Protein content of honeybee (Apis mellifera) drone sperm

Semen was collected from sexually mature honeybee drones, 2–3 weeks after emergence, by anaesthetising them and gently squeezing the abdomen to trigger ejaculation. The sperm was separated from the surrounding seminal fluid by repeated dilution in a saline buffer and centrifugation. The washed sperm pellet was digested with trypsin and analysed by two-dimensional liquid chromatography tandem mass spectrometry (MudPIT).

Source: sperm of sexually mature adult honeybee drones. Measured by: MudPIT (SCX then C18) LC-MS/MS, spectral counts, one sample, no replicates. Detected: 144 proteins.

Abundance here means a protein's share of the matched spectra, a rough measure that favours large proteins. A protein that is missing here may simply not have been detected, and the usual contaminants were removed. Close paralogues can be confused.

Tubulin beta chain (LOC410559): 3.1%; Enolase (LOC552678): 3%; Ornithine aminotransferase, mitochondrial (410582): 3%; Multiple inositol polyphosphate phosphatase 1 (100578307): 3%; Acetyltransferase component of pyruvate dehydrogenase complex (LOC100576646): 2.7%; Citrate synthase (410059): 2.6%; L-2-hydroxyglutarate dehydrogenase, mitochondrial (410999): 2.1%; Tubulin alpha chain (LOC724291): 2%; fumarate hydratase (LOC724321): 1.9%; Tubulin alpha chain (408388): 1.8%; glyceraldehyde-3-phosphate dehydrogenase (phosphorylating) (413924): 1.7%; pyruvate dehydrogenase (acetyl-transferring) (LOC100578735): 1.7%; Multiple inositol polyphosphate phosphatase 1 (LOC724619): 1.5%; Triokinase/FMN cyclase (413697): 1.5%; Fructose-bisphosphate aldolase (LOC725455): 1.5%; Aspartate aminotransferase (412675): 1.5%; Uncharacterized protein LOC102654965 (102654965): 1.3%; Outer dense fiber protein 3-B (LOC725444): 1.3%; Uncharacterized protein LOC410520 (LOC410520): 1.2%.
Uncharacterized protein LOC726347 (LOC726347): 1.2%; Triosephosphate isomerase (Tpi): 1.2%; L-lactate dehydrogenase A-like 6A (411189): 1.2%; aldehyde dehydrogenase (NAD(+)) (411140): 1.2%; Glyceraldehyde-3-phosphate dehydrogenase (410122): 1.1%; chromatin modification-related protein eaf-1 (LOC102655712): 1.1%; Cytochrome b-c1 complex subunit 2, mitochondrial (552671): 0.98%; MICOS complex subunit MIC60 (408548): 0.95%; Dihydrolipoyl dehydrogenase (LOC102655391): 0.95%; Phosphotransferase (LOC551005): 0.9%; 4-aminobutyrate aminotransferase, mitochondrial isoform X2 (412177): 0.9%; Amine oxidase (LOC725007): 0.85%; Apoptosis-inducing factor 1, mitochondrial (LOC412212): 0.85%; Uncharacterized protein LOC409180 isoform X1 (LOC409180): 0.85%; Succinate dehydrogenase [ubiquinone] flavoprotein subunit, mitochondrial (408734): 0.85%; Uncharacterized protein LOC107965231 (LOC107965231): 0.85%; Protein app1-like (LOC113219250): 0.83%; Sidoreflexin (408539): 0.8%; Uncharacterized protein LOC409179 (409179): 0.8%.
Uncharacterized protein LOC113218572 (LOC113218572): 0.78%; Parkin coregulated gene protein homolog (552767): 0.78%; RNA-binding protein 25 (LOC100577453): 0.78%; Pyruvate dehydrogenase E1 component subunit beta (LOC412522): 0.78%; Uncharacterized protein LOC551661 (LOC551661): 0.78%; Dynein beta chain, ciliary (LOC411894): 0.75%; 15-hydroxyprostaglandin dehydrogenase (100576781): 0.73%; Succinate--CoA ligase (LOC551958): 0.73%; Dynein heavy chain 8, axonemal (LOC724806): 0.73%; Uncharacterized protein LOC107964493 (LOC107964493): 0.73%; Glutamine-rich protein 2 (LOC102654344): 0.7%; Pyruvate kinase (LOC552007): 0.7%; Uncharacterized protein LOC107964304 (107964304): 0.7%; Uncharacterized protein LOC102655436 (LOC102655436): 0.7%; Aldose reductase (551968): 0.7%; Serine racemase (409058): 0.68%; Flotillin-1 isoform X5 (551337): 0.68%; Mitochondrial-processing peptidase subunit beta (LOC100579052): 0.68%; Phosphoglycerate mutase (PGAM2): 0.68%.
L-lactate dehydrogenase (LOC411188): 0.63%; Uncharacterized protein LOC102654799 (LOC102654799): 0.63%; Uncharacterized protein LOC408660 isoform X1 (408660): 0.63%; Cytochrome c oxidase subunit 4 (412396): 0.6%; Cytochrome c oxidase subunit 2 (COX2): 0.6%; Phosphoglycerate kinase (411576): 0.58%; Dihydrolipoyllysine-residue succinyltransferase component of 2-oxoglutarate dehydrogenase complex, mitochondrial (LOC409155): 0.58%; Dihydrolipoyl dehydrogenase (551039): 0.55%; EF-hand domain-containing family member C2 (412641): 0.55%; malate dehydrogenase (LOC725281): 0.55%; Enolase (102655754): 0.53%; Probable serine/threonine-protein kinase kinX (LOC100577919): 0.53%; Uncharacterized protein LOC100578562 (100578562): 0.53%; Malate dehydrogenase, mitochondrial (LOC726838): 0.5%; Cilia- and flagella-associated protein 251-like isoform X1 (LOC113218548): 0.5%; 3-hydroxyacyl-CoA dehydrogenase type-2 (LOC726590): 0.5%; Glycerol-3-phosphate dehydrogenase (LOC551904): 0.5%; acid phosphatase (100577516): 0.5%; 2-oxoglutarate dehydrogenase, mitochondrial (LOC413768): 0.5%.
Uncharacterized protein LOC113219320 (LOC113219320): 0.5%; Tubulin beta chain isoform X1 (100577548): 0.48%; Phosphate carrier protein, mitochondrial (PiC): 0.48%; Dihydrolipoamide acetyltransferase component of pyruvate dehydrogenase complex (551631): 0.48%; Uncharacterized protein LOC102654206 (102654206): 0.48%; Sperm-associated antigen 6 isoform X1 (411495): 0.45%; Neutral ceramidase (LOC409628): 0.45%; Succinate--CoA ligase (LOC551403): 0.43%; Fructose-bisphosphate aldolase (LOC550785): 0.43%; Uncharacterized protein LOC102655422 (LOC102655422): 0.43%; Tubulin alpha chain (410614): 0.43%; L-lactate dehydrogenase (LOC411187): 0.43%; Pyruvate kinase (LOC413112): 0.4%; arginine kinase (LOC409807): 0.4%; glutamate dehydrogenase (409253): 0.38%; Tektin (411725): 0.38%; Cytochrome c1 2, heme protein, mitochondrial-like (LOC113219091): 0.35%; Cytochrome c oxidase subunit 5B, mitochondrial (552610): 0.35%; CRISP/Allergen/PR-1 (LOC107964911): 0.33%.
Cytochrome b-c1 complex subunit 8 (LOC113218834): 0.33%; Cytochrome b-c1 complex subunit Rieske, mitochondrial (725527): 0.33%; Stabilizer of axonemal microtubules 1 isoform X1 (725523): 0.33%; Uncharacterized protein LOC102654309 (LOC102654309): 0.3%; Tektin (408558): 0.3%; Uncharacterized protein LOC724258 (LOC724258): 0.28%; Tektin (727267): 0.28%; ATP-dependent 6-phosphofructokinase (LOC724724): 0.25%; Superoxide dismutase (410082): 0.25%; Probable serine/threonine-protein kinase kinX (LOC100577939): 0.25%; Mitochondrial 2-oxoglutarate/malate carrier protein-like (LOC413294): 0.25%; ADP/ATP translocase (Ant): 0.25%; Dynein intermediate chain 2, ciliary isoform X1 (552070): 0.23%; Mitochondrial proton/calcium exchanger protein (551843): 0.23%; Uncharacterized protein LOC100578592 (100578592): 0.23%; Titin-like (LOC107964791): 0.2%; Phosphatidylinositol 4-kinase type 2 (LOC725812): 0.2%; Uncharacterized protein LOC100578821 (LOC100578821): 0.2%; Citrate transport protein (412678): 0.2%.
THAP domain-containing protein 4 (107964437): 0.2%; Uncharacterized protein LOC113218531 (LOC113218531): 0.2%; Succinate dehydrogenase [ubiquinone] iron-sulfur subunit, mitochondrial (LOC551917): 0.18%; Aldose 1-epimerase (LOC725351): 0.15%; Uncharacterized protein LOC100576159 (LOC100576159): 0.15%; Cytochrome b-c1 complex subunit 7 (102655970): 0.15%; Uncharacterized protein C1orf194 (LOC100576361): 0.15%; LHFPL tetraspan subfamily member 5 protein isoform X1 (100576826): 0.15%; Ciliogenesis-associated TTC17-interacting protein (LOC100578998): 0.15%; Pollen-specific leucine-rich repeat extensin-like protein 2 (LOC113218516): 0.15%; UPF0605 protein CG18335 (551347): 0.15%; Receptor expression-enhancing protein (551678): 0.13%; Mitochondrial pyruvate carrier (724499): 0.13%; MICOS complex subunit (552009): 0.13%; Outer dense fiber protein 3 (LOC727524): 0.1%; 33 kDa inner dynein arm light chain, axonemal (551085): 0.1%; (S)-3-amino-2-methylpropionate transaminase (LOC408955): 0.1%; Dynein light chain roadblock (726176): 0.1%; Uncharacterized protein LOC107964671 (LOC107964671): 0.1%.
Calcium-binding mitochondrial carrier protein Aralar1 isoform X1 (LOC408967): 0.1%; Radial spoke head protein 6 homolog A isoform X1 (551802): 0.1%; DnaJ homolog subfamily B member 13-like (727642): 0.075%; Dynein light chain (725312): 0.075%; Tetraspanin (406108): 0.075%; arginine kinase (550932): 0.075%; Malic enzyme (409682): 0.075%; Presequence protease, mitochondrial (413657): 0.075%; EF-hand domain-containing protein 1 (LOC551814): 0.075%; Coiled-coil domain-containing protein 63-like (LOC410850): 0.075%; Dynein-1, subspecies f (LOC411301): 0.075%.

The top of the list is dominated by tubulins, glycolytic enzymes such as enolase, aldolase and GAPDH, and mitochondrial enzymes of the pyruvate dehydrogenase complex and citric acid cycle, as expected for a motile flagellated cell. Axonemal dynein heavy chains and an outer dense fiber protein also point to the sperm tail. Washing may not remove all seminal fluid, so some secreted proteins, such as the CRISP-family protein, could come from seminal fluid rather than the sperm cells themselves. Values are each protein's percentage of all spectra counted, a relative share rather than an absolute amount.